Plasmodium falciparum 60S ribosomal protein L5, putative (PF3D7_1424100)

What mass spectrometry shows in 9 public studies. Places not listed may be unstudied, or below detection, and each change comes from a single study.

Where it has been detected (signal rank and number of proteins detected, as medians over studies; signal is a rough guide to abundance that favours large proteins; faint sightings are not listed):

- cultured cells; #74 of 3500 (3 studies, 61 to 160)
- asexual blood stage (Plasmodium falciparum with Homo sapiens); #120 of 5900 (1 study)
- gametocytes; #110 of 4300 (1 study)
- cultured cells (Plasmodium falciparum with Homo sapiens); #100 of 2500 (1 study)
- stage V gametocytes; #240 of 2300 (1 study)

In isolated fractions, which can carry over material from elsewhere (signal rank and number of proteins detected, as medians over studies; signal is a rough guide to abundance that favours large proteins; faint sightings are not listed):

- gametocytes, 35-45% sucrose fraction; #200 of 1700 (1 study)
- gametocytes, 45-60% sucrose fraction; #250 of 1700 (1 study)
- gametocytes, 25-35% sucrose fraction; #270 of 1600 (1 study)

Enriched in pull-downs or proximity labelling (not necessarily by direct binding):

- PfAP2-P-3HA pull-down vs control pull-down [anti-HA immunoprecipitates from Plasmodium falciparum DiCre clone II3 parasites in human erythrocytes at 16 h post-invasion]: 2.2-fold (n=3)
- Md1-TurboID with biotin vs untagged wild type [streptavidin pull-downs from Plasmodium falciparum NF54 gametocytes]: 2.1-fold (n=3)